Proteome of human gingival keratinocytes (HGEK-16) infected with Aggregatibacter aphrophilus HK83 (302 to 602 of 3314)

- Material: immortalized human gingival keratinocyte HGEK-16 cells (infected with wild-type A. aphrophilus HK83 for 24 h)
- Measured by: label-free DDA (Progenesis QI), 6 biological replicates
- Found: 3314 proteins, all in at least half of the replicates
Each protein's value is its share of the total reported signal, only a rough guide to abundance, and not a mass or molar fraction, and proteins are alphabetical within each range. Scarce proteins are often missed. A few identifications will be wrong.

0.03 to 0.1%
- ABRACL, Costars family protein ABRACL
- ACLY, ATP-citrate synthase
- ACSL3, Fatty acid CoA ligase Acsl3
- ACTR1A, Alpha-centractin
- AGTRAP, Type-1 angiotensin II receptor-associated protein
- AHNAK2, Protein AHNAK2
- ANXA8, Annexin A8
- APEX1, DNA repair nuclease/redox regulator APEX1
- ATL3, Atlastin-3
- ATP1B3, Sodium/potassium-transporting ATPase subunit beta-3
- ATP5F1D, ATP synthase F(1) complex subunit delta, mitochondrial
- ATP5PF, ATP synthase peripheral stalk subunit F6, mitochondrial
- B2M, Beta-2-microglobulin
- B4DLN1, cDNA FLJ60124, highly similar to Mitochondrial dicarboxylate carrier
- CALML3, Calmodulin-like protein 3
- CAPZB, Capping protein (Actin filament) muscle Z-line, beta, isoform CRA_a
- CAV1, Caveolin-1
- CCT5, T-complex protein 1 subunit epsilon
- CCT7, T-complex protein 1 subunit eta
- CD9, CD9 antigen
- CDC37, Hsp90 co-chaperone Cdc37
- CDH1, Cadherin-1
- CDKN2A, Cyclin-dependent kinase inhibitor 2A
- CDV3, Protein CDV3 homolog
- CHMP4B/CHMP4C, Charged multivesicular body protein 4b
- CKAP4, Cytoskeleton-associated protein 4
- CKMT1A, Creatine kinase U-type, mitochondrial
- CLIC4, Chloride intracellular channel protein 4
- CLTB, Clathrin light chain B
- CNDP2, Cytosolic non-specific dipeptidase
- CNN2, Calponin-2
- COMT, Catechol O-methyltransferase
- COTL1, Coactosin-like protein
- COX5A, Cytochrome c oxidase subunit 5A, mitochondrial
- CRKL, Crk-like protein
- CSE1L, Exportin-2
- CTSD, Cathepsin D
- CTTN, Src substrate cortactin
- DBNL, cDNA FLJ59450, highly similar to Drebrin-like protein
- DDX39B, Spliceosome RNA helicase DDX39B
- DDX3X/DDX4, ATP-dependent RNA helicase DDX3X
- DEK, Protein DEK
- DHX9, ATP-dependent RNA helicase A
- DSP, Desmoplakin
- DSTN, Destrin
- DUT, Deoxyuridine 5'-triphosphate nucleotidohydrolase, mitochondrial
- EFHD2/EFHD1, EF-hand domain-containing protein D2
- EIF2S1, Eukaryotic translation initiation factor 2 subunit 1
- EIF2S3, Eukaryotic translation initiation factor 2 subunit 3
- EIF3B, Eukaryotic translation initiation factor 3 subunit B
- EIF5B, Eukaryotic translation initiation factor 5B
- ELAVL1, ELAV-like protein 1
- ELOC, Elongin-C
- EPRS1, Bifunctional glutamate/proline--tRNA ligase
- ESD, S-formylglutathione hydrolase
- ETFA, Electron transfer flavoprotein subunit alpha, mitochondrial
- FDPS, Farnesyl pyrophosphate synthase
- FTH1, Ferritin heavy chain
- G3BP1, Ras GTPase-activating protein-binding protein 1
- GLUD1, Glutamate dehydrogenase 1, mitochondrial
- GNB1, Guanine nucleotide-binding protein G(I)/G(S)/G(T) subunit beta-1
- GNG12, Guanine nucleotide-binding protein G(I)/G(S)/G(O) subunit gamma-12
- GOT2, Aspartate aminotransferase, mitochondrial
- GPI, Glucose-6-phosphate isomerase
- GPNMB, Transmembrane glycoprotein NMB
- GSN, Gelsolin
- GSTO1, Glutathione S-transferase omega-1
- H3-7, Histone H3-7
- HADHA, Trifunctional enzyme subunit alpha, mitochondrial
- HADHB, Trifunctional enzyme subunit beta, mitochondrial
- HMGA1, High mobility group protein HMG-I/HMG-Y
- HMOX2, Heme oxygenase 2
- HNRNPA3, Heterogeneous nuclear ribonucleoprotein A3
- HNRNPM, Heterogeneous nuclear ribonucleoprotein M
- HNRNPR, Heterogeneous nuclear ribonucleoprotein R
- HSPA4, Heat shock 70 kDa protein 4
- ILF2, Interleukin enhancer-binding factor 2
- ITGB4, Integrin beta-4
- JPT2, Jupiter microtubule associated homolog 2
- JUP, Junction plakoglobin
- KMT2C, Histone-lysine N-methyltransferase 2C
- KPNB1, Importin subunit beta-1
- LAMB3, Laminin subunit beta-3
- LAMC2, Laminin subunit gamma-2
- LMAN1, Protein ERGIC-53
- LMNB1, Lamin-B1
- LRRC59, Leucine-rich repeat-containing protein 59
- MACROH2A1, Core histone macro-H2A.1
- MAPRE1, Microtubule-associated protein RP/EB family member 1
- MARCKS, Myristoylated alanine-rich C-kinase substrate
- MAT2A, S-adenosylmethionine synthase isoform type-2
- MTHFD1, C-1-tetrahydrofolate synthase, cytoplasmic
- MVP, Major vault protein
- NAP1L4, Nucleosome assembly protein 1-like 4
- NDRG1, Protein NDRG1
- NME1, Nucleoside diphosphate kinase A
- NONO, Non-POU domain-containing octamer-binding protein
- NQO1, NAD(P)H dehydrogenase [quinone] 1
- NUDT5, ADP-sugar pyrophosphatase
- NUTF2, Nuclear transport factor 2
- PAICS, Bifunctional phosphoribosylaminoimidazole carboxylase/phosphoribosylaminoimidazole succinocarboxamide synthetase
- PCBP2, Poly(rC)-binding protein 2
- PDAP1, 28 kDa heat- and acid-stable phosphoprotein
- PDIA4, Protein disulfide-isomerase A4
- PFDN2, Prefoldin subunit 2
- PGRMC1, Membrane-associated progesterone receptor component 1
- PHB, Prohibitin
- PLIN3, Perilipin-3
- PPA2, Inorganic pyrophosphatase 2, mitochondrial
- PPP2R1A, Serine/threonine-protein phosphatase 2A 65 kDa regulatory subunit A alpha isoform
- PRDX3, Thioredoxin-dependent peroxide reductase, mitochondrial
- PRPF19, Pre-mRNA-processing factor 19
- PSMA1, Proteasome subunit alpha type-1
- PSMB1, Proteasome subunit beta type-1
- PSMC1, 26S proteasome regulatory subunit 4
- PSMC3, 26S proteasome regulatory subunit 6A
- RAB1A, Ras-related protein Rab-1A
- RAB2A, Ras-related protein Rab-2A
- RAD23B, UV excision repair protein RAD23 homolog B
- RARS1, Arginine--tRNA ligase, cytoplasmic
- RBBP7, Histone-binding protein RBBP7
- RCN1, Reticulocalbin-1
- RPL13, Large ribosomal subunit protein eL13
- RPL15, Large ribosomal subunit protein eL15
- RPL27, Large ribosomal subunit protein eL27
- RPL27A, Large ribosomal subunit protein uL15
- RPL35, Large ribosomal subunit protein uL29
- RPL38, Large ribosomal subunit protein eL38
- RPL8, Large ribosomal subunit protein uL2
- RPN1, Dolichyl-diphosphooligosaccharide--protein glycosyltransferase subunit 1
- RPS11/VILL, Small ribosomal subunit protein uS17
- RPS13, Small ribosomal subunit protein uS15
- RPS15, 40S ribosomal protein S15
- RPS21, Small ribosomal subunit protein eS21
- RPS24, Small ribosomal subunit protein eS24
- RPS26, Small ribosomal subunit protein eS26
- RPS27, Small ribosomal subunit protein eS27
- RPS3A, Small ribosomal subunit protein eS1
- RPS9, Small ribosomal subunit protein uS4
- RRBP1/RGS22, Ribosome-binding protein 1
- SCD, Acyl-CoA desaturase
- SCRN1, Secernin-1
- SDCBP, Syntenin-1
- SFPQ, Splicing factor, proline- and glutamine-rich
- SKP1, S-phase kinase-associated protein 1
- SLC25A3, Phosphate carrier protein, mitochondrial
- SLC25A6, ADP/ATP translocase 3
- SMS, Spermine synthase
- SPTAN1, Spectrin alpha chain, non-erythrocytic 1
- SQSTM1, Sequestosome-1
- SRSF2, Serine/arginine-rich splicing factor 2
- SRSF3, Serine/arginine-rich splicing factor 3
- SRSF7, Serine/arginine-rich splicing factor 7
- SSR1, Translocon-associated protein subunit alpha
- SSR4, Translocon-associated protein subunit delta
- STRAP, Serine-threonine kinase receptor-associated protein
- TALDO1, Transaldolase
- TFG, Protein TFG
- TPM4, Tropomyosin alpha-4 chain
- TXNDC12, Thioredoxin domain-containing protein 12
- U2AF2, Splicing factor U2AF 65 kDa subunit
- UCHL3, Ubiquitin carboxyl-terminal hydrolase isozyme L3
- UQCRC1, Cytochrome b-c1 complex subunit 1, mitochondrial
- VAMP3/VAMP2, Vesicle-associated membrane protein 3
- VAPA, Vesicle-associated membrane protein-associated protein A
- VAPB, Vesicle-associated membrane protein-associated protein B/C
- VAT1, Synaptic vesicle membrane protein VAT-1 homolog
- VCL, Vinculin
- VDAC1, Non-selective voltage-gated ion channel VDAC1
- XRCC6, X-ray repair cross-complementing protein 6
- YARS1, Tyrosine--tRNA ligase, cytoplasmic
- YBX3, Y-box-binding protein 3

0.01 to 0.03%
- AARS1, Alanine--tRNA ligase, cytoplasmic
- ACAT2, Acetyl-CoA acetyltransferase, cytosolic
- ACTR2, Actin-related protein 2
- ADH5, Alcohol dehydrogenase class-3
- AIMP1, Aminoacyl tRNA synthase complex-interacting multifunctional protein 1
- AK2, Adenylate kinase 2, mitochondrial
- AKR1C2, Aldo-keto reductase family 1 member C2
- ALYREF, THO complex subunit 4
- ANXA7, Annexin A7
- API5, Apoptosis inhibitor 5
- ARHGAP1, Rho GTPase-activating protein 1
- ATIC, Bifunctional purine biosynthesis protein ATIC
- ATP5MG, ATP synthase F(0) complex subunit g, mitochondrial
- ATP5PB, ATP synthase peripheral stalk subunit b, mitochondrial
- ATP5PO, ATP synthase peripheral stalk subunit OSCP, mitochondrial
- BCAP31, B-cell receptor-associated protein 31
- BTF3, Transcription factor BTF3
- CAND1, Cullin-associated NEDD8-dissociated protein 1
- CD44, CD44 antigen
- CDC42, Cell division control protein 42 homolog
- COL17A1, Collagen alpha-1(XVII) chain
- COX5B, Cytochrome c oxidase subunit 5B, mitochondrial
- CSNK2A1, Casein kinase II subunit alpha
- DBN1, Drebrin
- DCD, Dermcidin
- DDT, D-dopachrome decarboxylase
- DDX21, Nucleolar RNA helicase 2
- DDX5, Probable ATP-dependent RNA helicase DDX5
- DDX6, Probable ATP-dependent RNA helicase DDX6
- DNAJB11, DnaJ homolog subfamily B member 11
- DNAJC9, DnaJ homolog subfamily C member 9
- DYNLRB1, Dynein light chain roadblock-type 1
- ECH1, Delta(3,5)-Delta(2,4)-dienoyl-CoA isomerase, mitochondrial
- EIF2S2, Eukaryotic translation initiation factor 2 subunit 2
- EIF3G, Eukaryotic translation initiation factor 3 subunit G
- EIF3I, Eukaryotic translation initiation factor 3 subunit I
- EIF4G3, Eukaryotic translation initiation factor 4 gamma 3
- ERP44, Endoplasmic reticulum resident protein 44
- ESYT1, Extended synaptotagmin-1
- ETFB, Electron transfer flavoprotein subunit beta
- FH, Fumarate hydratase, mitochondrial
- FKBP4, Peptidyl-prolyl cis-trans isomerase FKBP4
- G6PD, Glucose-6-phosphate 1-dehydrogenase
- GLOD4, Glyoxalase domain-containing protein 4
- HMGB3, High mobility group protein B3
- HNRNPA0, Heterogeneous nuclear ribonucleoprotein A0
- HNRNPA1L3, Heterogeneous nuclear ribonucleoprotein A1-like 3
- HSD17B10, 3-hydroxyacyl-CoA dehydrogenase type-2
- HSPH1, Heat shock protein 105 kDa
- IDH1, Isocitrate dehydrogenase [NADP] cytoplasmic
- IFI16, Gamma-interferon-inducible protein 16
- IMUP, Immortalization up-regulated protein
- ISG15, Ubiquitin-like protein ISG15
- KARS1, Lysine--tRNA ligase
- KRT6B, Keratin, type II cytoskeletal 6B
- LGALS7, Galectin-7
- MAP4, Microtubule-associated protein
- MAPK1, Mitogen-activated protein kinase 1
- MAVS, Mitochondrial antiviral-signaling protein
- MYO1B, Unconventional myosin-Ib
- MYOF, Myoferlin
- NARS1, Asparagine--tRNA ligase, cytoplasmic
- NASP, Nuclear autoantigenic sperm protein
- NAXE, NAD(P)H-hydrate epimerase
- NUDC, Nuclear migration protein nudC
- PAFAH1B2, Platelet-activating factor acetylhydrolase IB subunit alpha2
- PDCD5, Programmed cell death protein 5
- PDCD6, Programmed cell death protein 6
- PFDN5, Prefoldin subunit 5
- PFDN6, Prefoldin subunit 6
- PKP3, Plakophilin-3
- PRDX2, Peroxiredoxin-2
- PRDX4, Peroxiredoxin-4
- PRKDC, DNA-dependent protein kinase catalytic subunit
- PSMA3, Proteasome subunit alpha type-3
- PSMA6, Proteasome subunit alpha type-6
- PSMB4, Proteasome subunit beta type-4
- PSMC2, 26S proteasome regulatory subunit 7
- PSMC6, 26S proteasome regulatory subunit 10B
- PSMD3, 26S proteasome non-ATPase regulatory subunit 3
- PSMD4, 26S proteasome non-ATPase regulatory subunit 4
- PSMD7, 26S proteasome non-ATPase regulatory subunit 7
- PTPN1, Tyrosine-protein phosphatase non-receptor type 1
- PTRHD1, Putative peptidyl-tRNA hydrolase PTRHD1
- RAB10, Ras-related protein Rab-10
- RAC1, Ras-related C3 botulinum toxin substrate 1
- RBM8A, RNA-binding protein 8A
- RPA3, Replication protein A 14 kDa subunit
- RPL14, Large ribosomal subunit protein eL14
- RPL21, Large ribosomal subunit protein eL21
- RPL24, Large ribosomal subunit protein eL24
- RPL26, Large ribosomal subunit protein uL24
- RPL28, Large ribosomal subunit protein eL28
- RPL36, Large ribosomal subunit protein eL36
- RPL5, Large ribosomal subunit protein uL18
- RPN2, Dolichyl-diphosphooligosaccharide--protein glycosyltransferase subunit 2
- RPS16, Small ribosomal subunit protein uS9
- RPS5, Small ribosomal subunit protein uS7
- S100A13, Protein S100-A13
- SCARB2, Lysosome membrane protein 2
- SEC61B, Protein transport protein Sec61 subunit beta
- SEPTIN2, Septin-2
- SERBP1, Plasminogen activator inhibitor 1 RNA-binding protein
- SF3A3, Splicing factor 3A subunit 3
- SH3GL1, Endophilin-A2
- SLC1A5, Neutral amino acid transporter B(0)
- SNU13, NHP2-like protein 1
- SPTBN1/SPTB, Spectrin beta chain, non-erythrocytic 1
- SQOR, Sulfide:quinone oxidoreductase, mitochondrial
- SRP9, Signal recognition particle 9 kDa protein
- SSB, Lupus La protein
- STOM, Stomatin
- SUGT1, Protein SGT1 homolog
- TAGLN, Transgelin
- TARS1, Threonine--tRNA ligase 1, cytoplasmic
- TAX1BP3, Tax1-binding protein 3
- TBCA, Tubulin-specific chaperone A
- TMED10, Transmembrane emp24 domain-containing protein 10
- TPM1, Tropomyosin 1 (Alpha), isoform CRA_m
- TRIM29, Tripartite motif-containing protein 29
- TUBB2A, Tubulin beta-2A chain
- tuf, Elongation factor Tu from Aggregatibacter aphrophilus
- U2AF1, Splicing factor U2AF 35 kDa subunit
- UBE2D2/UBE2D1, Ubiquitin-conjugating enzyme E2 D2
- UBE2I, SUMO-conjugating enzyme UBC9
- UQCRB, Cytochrome b-c1 complex subunit 7
- UQCRC2, Cytochrome b-c1 complex subunit 2, mitochondrial
- VIM/NEFM, Vimentin
- VPS35, Vacuolar protein sorting-associated protein 35